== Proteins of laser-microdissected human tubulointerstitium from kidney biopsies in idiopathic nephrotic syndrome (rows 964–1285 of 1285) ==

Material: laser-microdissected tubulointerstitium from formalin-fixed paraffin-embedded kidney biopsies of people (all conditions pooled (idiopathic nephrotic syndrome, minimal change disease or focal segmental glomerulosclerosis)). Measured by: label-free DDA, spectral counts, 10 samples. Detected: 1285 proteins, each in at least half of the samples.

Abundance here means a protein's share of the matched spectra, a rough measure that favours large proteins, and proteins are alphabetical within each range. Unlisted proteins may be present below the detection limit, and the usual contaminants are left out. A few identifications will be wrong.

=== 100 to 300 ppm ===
* Alpha-1B-glycoprotein (A1BG)
* ATP-dependent translocase ABCB1 (ABCB1)
* ATP-binding cassette sub-family D member 3 (ABCD3)
* Palmitoyl-protein thioesterase ABHD10, mitochondrial (ABHD10)
* ATP-citrate synthase (ACLY)
* Peroxisomal acyl-coenzyme A oxidase 1 (ACOX1)
* Acyl-CoA synthetase short-chain family member 3, mitochondrial (ACSS3)
* 1-acyl-sn-glycerol-3-phosphate acyltransferase gamma (AGPAT3)
* Fructose-bisphosphate aldolase C (ALDOC)
* Hydroperoxide isomerase ALOXE3 (ALOXE3)
* Aldehyde oxidase (AOX1)
* AP-2 complex subunit mu (AP2M1)
* AP-2 complex subunit sigma (AP2S1)
* Apolipoprotein C-III (APOC3)
* Beta-2-glycoprotein 1 (APOH)
* MICOS complex subunit MIC26 (APOO)
* ADP-ribosylation factor 6 (ARF6)
* PRA1 family protein 3 (ARL6IP5)
* ADP-ribosylation factor-like protein 8B (ARL8B)
* ATPase family AAA domain-containing protein 3A (ATAD3A)
* Sarcoplasmic/endoplasmic reticulum calcium ATPase 2 (ATP2A2)
* ATP synthase F(1) complex subunit delta, mitochondrial (ATP5F1D)
* ATP synthase F(0) complex subunit g, mitochondrial (ATP5MG)
* V-type proton ATPase subunit S1 (ATP6AP1)
* V-type proton ATPase subunit B, kidney isoform (ATP6V1B1)
* V-type proton ATPase subunit C 1 (ATP6V1C1)
* V-type proton ATPase subunit F (ATP6V1F)
* V-type proton ATPase subunit G 1 (ATP6V1G1)
* ATP synthase mitochondrial F1 complex assembly factor 2 (ATPAF2)
* Beta-2-microglobulin (B2M)
* B-cell receptor-associated protein 31 (BCAP31)
* D-beta-hydroxybutyrate dehydrogenase, mitochondrial (BDH1)
* Transcription factor BTF3 homolog 4 (BTF3L4)
* Carbonic anhydrase 12 (CA12)
* F-actin-capping protein subunit alpha-1 (CAPZA1)
* Caveolae-associated protein 1 (CAVIN1)
* 3-oxoacyl-[acyl-carrier-protein] reductase (CBR4)
* Copper chaperone for superoxide dismutase (CCS)
* CD59 glycoprotein (CD59)
* Cadherin-1 (CDH1)
* Cadherin-2 (CDH2)
* Complement factor B (CFB)
* Calcineurin B homologous protein 1 (CHP1)
* Cytochrome c oxidase assembly factor 3 homolog, mitochondrial (COA3)
* Collagen alpha-1(XXI) chain (COL21A1)
* Collagen alpha-1(III) chain (COL3A1)
* Collagen alpha-3(IV) chain (COL4A3)
* Coatomer subunit gamma-1 (COPG1)
* COP9 signalosome complex subunit 6 (COPS6)
* Coronin-1C (CORO1C)
* Cytochrome c oxidase subunit 5A, mitochondrial (COX5A)
* Ceruloplasmin (CP)
* Carnitine O-palmitoyltransferase 1, liver isoform (CPT1A)
* Carnitine O-acetyltransferase (CRAT)
* Cysteine-rich protein 2 (CRIP2)
* Cysteine and glycine-rich protein 2 (CSRP2)
* Cystatin-SN (CST1)
* Cystatin-M (CST6)
* Procathepsin L (CTSL)
* Src substrate cortactin (CTTN)
* Decorin (DCN)
* Dynactin subunit 2 (DCTN2)
* Dynactin subunit 3 (DCTN3)
* D-dopachrome decarboxylase (DDT)
* ATP-dependent RNA helicase DDX1 (DDX1)
* Peroxisomal 2,4-dienoyl-CoA reductase [(3E)-enoyl-CoA-producing] (DECR2)
* Deoxyribose-phosphate aldolase (DERA)
* Desmin (DES)
* D-glutamate cyclase, mitochondrial (DGLUCY)
* Dehydrogenase/reductase SDR family member 2, mitochondrial (DHRS2)
* 2-oxoadipate dehydrogenase complex component E1 (DHTKD1)
* Scavenger receptor cysteine-rich domain-containing protein DMBT1 (DMBT1)
* Dystrophin (DMD)
* Dipeptidyl peptidase 3 (DPP3)
* Elongation factor 1-beta (EEF1B2)
* Eukaryotic translation initiation factor 3 subunit A (EIF3A)
* Eukaryotic translation initiation factor 3 subunit B (EIF3B)
* Eukaryotic initiation factor 4A-II (EIF4A2)
* Nucleoside diphosphate phosphatase ENTPD5 (ENTPD5)
* Bifunctional glutamate/proline--tRNA ligase (EPRS1)
* Erlin-2 (ERLIN2)
* Endoplasmic reticulum resident protein 29 (ERP29)
* Persulfide dioxygenase ETHE1, mitochondrial (ETHE1)
* Coagulation factor XIII A chain (F13A1)
* Prothrombin (F2)
* Oxaloacetate tautomerase FAHD2A, mitochondrial (FAHD2A)
* Protein FAM151A (FAM151A)
* Phenylalanine--tRNA ligase beta subunit (FARSB)
* rRNA 2'-O-methyltransferase fibrillarin (FBL)
* Ferrochelatase, mitochondrial (FECH)
* Peptidyl-prolyl cis-trans isomerase FKBP1A (FKBP1A)
* Peptidyl-prolyl cis-trans isomerase FKBP4 (FKBP4)
* Flotillin-1 (FLOT1)
* Sodium/potassium-transporting ATPase subunit gamma (FXYD2)
* Glucose-6-phosphate 1-dehydrogenase (G6PD)
* Glycine--tRNA ligase (GARS1)
* Gamma-glutamylaminecyclotransferase (GGACT)
* Golgi apparatus protein 1 (GLG1)
* Guanine nucleotide-binding protein subunit alpha-11 (GNA11)
* Gephyrin (GPHN)
* Glutathione S-transferase Mu 4 (GSTM4)
* Beta-glucuronidase (GUSB)
* Histone H2A.Z (H2AZ1)
* Histone H2B type 1-A (H2BC1)
* Very-long-chain (3R)-3-hydroxyacyl-CoA dehydratase 3 (HACD3)
* Protein deacetylase HDAC6 (HDAC6)
* Heme-binding protein 1 (HEBP1)
* Huntingtin-interacting protein 1-related protein (HIP1R)
* HLA class II histocompatibility antigen, DR alpha chain (HLA-DRA)
* Histamine N-methyltransferase (HNMT)
* Heterogeneous nuclear ribonucleoprotein F (HNRNPF)
* Heat shock 70 kDa protein 12A (HSPA12A)
* Scaffold protein ILK (ILK)
* Inosine-5'-monophosphate dehydrogenase 2 (IMPDH2)
* IST1 homolog (IST1)
* Inter-alpha-trypsin inhibitor heavy chain H2 (ITIH2)
* Kallikrein-5 (KLK5)
* Importin subunit beta-1 (KPNB1)
* Endoribonuclease LACTB2 (LACTB2)
* Galectin-2 (LGALS2)
* Vesicular integral-membrane protein VIP36 (LMAN2)
* Lipoma-preferred partner (LPP)
* Microtubule-associated protein tau (MAPT)
* Microsomal glutathione S-transferase 2 (MGST2)
* Glutathione S-transferase 3, mitochondrial (MGST3)
* Inositol oxygenase (MIOX)
* Large ribosomal subunit protein bL12m (MRPL12)
* Large ribosomal subunit protein mL38 (MRPL38)
* Small ribosomal subunit protein uS2m (MRPS2)
* MYG1 exonuclease (MYG1)
* Myosin regulatory light polypeptide 9 (MYL9)
* Nucleosome assembly protein 1-like 4 (NAP1L4)
* Alpha-soluble NSF attachment protein (NAPA)
* NAD(P)H-hydrate epimerase (NAXE)
* Protein NDRG1 (NDRG1)
* NADH dehydrogenase [ubiquinone] 1 alpha subcomplex subunit 10, mitochondrial (NDUFA10)
* Cytochrome c oxidase subunit NDUFA4 (NDUFA4)
* NADH dehydrogenase [ubiquinone] 1 alpha subcomplex subunit 5 (NDUFA5)
* NADH dehydrogenase [ubiquinone] 1 beta subcomplex subunit 1 (NDUFB1)
* NADH dehydrogenase [ubiquinone] 1 beta subcomplex subunit 10 (NDUFB10)
* NADH dehydrogenase [ubiquinone] 1 beta subcomplex subunit 3 (NDUFB3)
* NADH dehydrogenase [ubiquinone] 1 beta subcomplex subunit 8, mitochondrial (NDUFB8)
* NADH dehydrogenase [ubiquinone] 1 beta subcomplex subunit 9 (NDUFB9)
* NADH dehydrogenase [ubiquinone] iron-sulfur protein 7, mitochondrial (NDUFS7)
* Sialidase-1 (NEU1)
* Na(+)/H(+) exchange regulatory cofactor NHE-RF2 (NHERF2)
* Protein NipSnap homolog 3A (NIPSNAP3A)
* Deaminated glutathione amidase (NIT1)
* Nuclear migration protein nudC (NUDC)
* Cleavage and polyadenylation specificity factor subunit 5 (NUDT21)
* Ornithine aminotransferase, mitochondrial (OAT)
* OCIA domain-containing protein 1 (OCIAD1)
* Obg-like ATPase 1 (OLA1)
* Ubiquitin thioesterase OTUB1 (OTUB1)
* Polyadenylate-binding protein 2 (PABPN1)
* Platelet-activating factor acetylhydrolase IB subunit beta (PAFAH1B1)
* Ethanolamine-phosphate cytidylyltransferase (PCYT2)
* PDZ and LIM domain protein 5 (PDLIM5)
* Membrane-associated progesterone receptor component 2 (PGRMC2)
* Peroxisomal sarcosine oxidase (PIPOX)
* PITH domain-containing protein 1 (PITHD1)
* Mitochondrial-processing peptidase subunit beta (PMPCB)
* Podocalyxin (PODXL)
* Inorganic pyrophosphatase (PPA1)
* cAMP-dependent protein kinase type I-alpha regulatory subunit (PRKAR1A)
* Protein arginine N-methyltransferase 1 (PRMT1)
* Ribose-phosphate pyrophosphokinase 2 (PRPS2)
* 26S proteasome non-ATPase regulatory subunit 1 (PSMD1)
* 26S proteasome non-ATPase regulatory subunit 11 (PSMD11)
* 26S proteasome non-ATPase regulatory subunit 3 (PSMD3)
* 26S proteasome non-ATPase regulatory subunit 5 (PSMD5)
* Prothymosin alpha (PTMA)
* Serine/threonine-protein phosphatase 2A activator (PTPA)
* Ras-related protein Rab-2A (RAB2A)
* Ras-related C3 botulinum toxin substrate 1 (RAC1)
* UV excision repair protein RAD23 homolog B (RAD23B)
* RNA-binding protein Raly (RALY)
* Histone-binding protein RBBP4 (RBBP4)
* Non-secretory ribonuclease (RNASE2)
* Aminopeptidase B (RNPEP)
* Large ribosomal subunit protein eL28 (RPL28)
* Ribosomal protein eL42-like (RPL36AL)
* Small ribosomal subunit protein eS26 (RPS26)
* Ras-related protein R-Ras2 (RRAS2)
* Small COPII coat GTPase SAR1A (SAR1A)
* SAP domain-containing ribonucleoprotein (SARNP)
* Retinoid-inducible serine carboxypeptidase (SCPEP1)
* Plasma serine protease inhibitor (SERPINA5)
* Splicing factor 3B subunit 3 (SF3B3)
* Sideroflexin-2 (SFXN2)
* Adapter SH3BGRL (SH3BGRL)
* Na(+)/dicarboxylate cotransporter 3 (SLC13A3)
* Solute carrier family 22 member 6 (SLC22A6)
* Solute carrier family 23 member 1 (SLC23A1)
* Tricarboxylate transport protein, mitochondrial (SLC25A1)
* Small integral membrane protein 24 (SMIM24)
* U1 small nuclear ribonucleoprotein 70 kDa (SNRNP70)
* Sorting nexin-12 (SNX12)
* Sorting nexin-2 (SNX2)
* Sorting nexin-9 (SNX9)
* Translocon-associated protein subunit alpha (SSR1)
* Stomatin (STOM)
* Dolichyl-diphosphooligosaccharide--protein glycosyltransferase subunit STT3B (STT3B)
* SUN domain-containing protein 2 (SUN2)
* Very-long-chain enoyl-CoA reductase (TECR)
* Protein THEM6 (THEM6)
* Tight junction protein 1 (TJP1)
* Transmembrane emp24 domain-containing protein 2 (TMED2)
* Transmembrane emp24 domain-containing protein 9 (TMED9)
* Thymosin beta-4 (TMSB4X)
* Thiol S-methyltransferase TMT1B (TMT1B)
* TRAF2 and NCK-interacting protein kinase (TNIK)
* Translin (TSN)
* Thiosulfate:glutathione sulfurtransferase (TSTD1)
* Tubulin beta-2B chain (TUBB2B)
* UDP-glucuronosyltransferase 2A3 (UGT2A3)
* Cytochrome b-c1 complex subunit 9 (UQCR10)
* Cytochrome b-c1 complex subunit 6, mitochondrial (UQCRH)
* Cytochrome b-c1 complex subunit 8 (UQCRQ)
* Non-selective voltage-gated ion channel VDAC3 (VDAC3)
* Ubiquitin thioesterase OTU1 (YOD1)

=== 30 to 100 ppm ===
* Cytosolic acyl coenzyme A thioester hydrolase (ACOT7)
* Prostatic acid phosphatase (ACP3)
* Adipogenesis regulatory factor (ADIRF)
* Adenosine kinase (ADK)
* Alpha-amylase 1A (AMY1A)
* Asporin (ASPN)
* ATP synthase F(0) complex subunit e, mitochondrial (ATP5ME)
* ATP synthase F(0) complex subunit k, mitochondrial (ATP5MK)
* 3'(2'),5'-bisphosphate nucleotidase 1 (BPNT1)
* Calcium/calmodulin-dependent protein kinase type II subunit delta (CAMK2D)
* Calcyphosin (CAPS)
* Coiled-coil domain-containing protein 22 (CCDC22)
* Complement factor H-related protein 1 (CFHR1)
* Clathrin interactor 1 (CLINT1)
* ATP-dependent Clp protease proteolytic subunit, mitochondrial (CLPP)
* Collagen alpha-4(IV) chain (COL4A4)
* Coatomer subunit epsilon (COPE)
* COP9 signalosome complex subunit 5 (COPS5)
* COP9 signalosome complex subunit 7a (COPS7A)
* Cathepsin G (CTSG)
* Cytochrome b5 type B (CYB5B)
* Sterol 26-hydroxylase, mitochondrial (CYP27A1)
* DNA damage-binding protein 1 (DDB1)
* Dehydrogenase/reductase SDR family member 1 (DHRS1)
* DnaJ homolog subfamily C member 11 (DNAJC11)
* Dual specificity protein phosphatase 23 (DUSP23)
* Dynein light chain roadblock-type 1 (DYNLRB1)
* 3-beta-hydroxysteroid-Delta(8),Delta(7)-isomerase (EBP)
* EH domain-containing protein 2 (EHD2)
* Eukaryotic translation initiation factor 3 subunit L (EIF3L)
* Elongin-B (ELOB)
* Echinoderm microtubule-associated protein-like 2 (EML2)
* Mitochondrial enolase superfamily member 1 (ENOSF1)
* Endoplasmic reticulum metallopeptidase 1 (ERMP1)
* Electron transfer flavoprotein-ubiquinone oxidoreductase, mitochondrial (ETFDH)
* FERM, ARHGEF and pleckstrin domain-containing protein 1 (FARP1)
* RNA-binding protein FXR2 (FXR2)
* Lysosomal alpha-glucosidase (GAA)
* Elongation factor G, mitochondrial (GFM1)
* Beta-galactosidase (GLB1)
* Hydroxyacylglutathione hydrolase, mitochondrial (HAGH)
* HLA class I histocompatibility antigen, B alpha chain (HLA-B)
* Heat shock-related 70 kDa protein 2 (HSPA2)
* Glutathione S-transferase LANCL1 (LANCL1)
* Galectin-3-binding protein (LGALS3BP)
* Alpha-2-macroglobulin receptor-associated protein (LRPAP1)
* U6 snRNA-associated Sm-like protein LSm3 (LSM3)
* Core histone macro-H2A.2 (MACROH2A2)
* Matrilin-2 (MATN2)
* NAD-dependent malic enzyme, mitochondrial (ME2)
* Malonyl-CoA decarboxylase, mitochondrial (MLYCD)
* Large ribosomal subunit protein uL18m (MRPL18)
* Small ribosomal subunit protein bS16m (MRPS16)
* ATP-dependent (S)-NAD(P)H-hydrate dehydratase (NAXD)
* NADH dehydrogenase [ubiquinone] iron-sulfur protein 6, mitochondrial (NDUFS6)
* NADH dehydrogenase [ubiquinone] iron-sulfur protein 8, mitochondrial (NDUFS8)
* Nestin (NES)
* NSFL1 cofactor p47 (NSFL1C)
* Nuclear mitotic apparatus protein 1 (NUMA1)
* Nuclear transport factor 2 (NUTF2)
* Palladin (PALLD)
* Serine/threonine-protein phosphatase PGAM5, mitochondrial (PGAM5)
* Plakophilin-4 (PKP4)
* 1-phosphatidylinositol 4,5-bisphosphate phosphodiesterase gamma-2 (PLCG2)
* 5'-3' exonuclease PLD3 (PLD3)
* Putative beta-actin-like protein 3 (POTEKP)
* Phosphopantothenate--cysteine ligase (PPCS)
* Peptidyl-prolyl cis-trans isomerase F, mitochondrial (PPIF)
* Protein phosphatase 1 regulatory subunit 7 (PPP1R7)
* cAMP-dependent protein kinase catalytic subunit alpha (PRKACA)
* Proactivator polypeptide-like 1 (PSAPL1)
* Ras-related protein Rab-18 (RAB18)
* Arginine--tRNA ligase, cytoplasmic (RARS1)
* RNA-binding protein 47 (RBM47)
* Radixin (RDX)
* Oligoribonuclease, mitochondrial (REXO2)
* Large ribosomal subunit protein eL29 (RPL29)
* Large ribosomal subunit protein eL32 (RPL32)
* Small ribosomal subunit protein eS28 (RPS28)
* Small ribosomal subunit protein uS14 (RPS29)
* Reticulon-3 (RTN3)
* RNA transcription, translation and transport factor protein (RTRAF)
* Sorting and assembly machinery component 50 homolog (SAMM50)
* Thialysine N-epsilon-acetyltransferase (SAT2)
* Syndecan-1 (SDC1)
* Sideroflexin-3 (SFXN3)
* Sedoheptulokinase (SHPK)
* Choline transporter-like protein 2 (SLC44A2)
* Band 3 anion transport protein (SLC4A1)
* Putative small nuclear ribonucleoprotein G-like protein 15 (SNRPGP15)
* Sorting nexin-6 (SNX6)
* Translocon-associated protein subunit delta (SSR4)
* Sulfotransferase 1C2 (SULT1C2)
* Transmembrane 9 superfamily member 4 (TM9SF4)
* Transmembrane emp24 domain-containing protein 7 (TMED7)
* Protein kish-A (TMEM167A)
* Mitochondrial import receptor subunit TOM70 (TOMM70)
* Twinfilin-2 (TWF2)
* Thioredoxin-like protein 1 (TXNL1)
* Splicing factor U2AF 65 kDa subunit (U2AF2)
* 14-3-3 protein eta (YWHAH)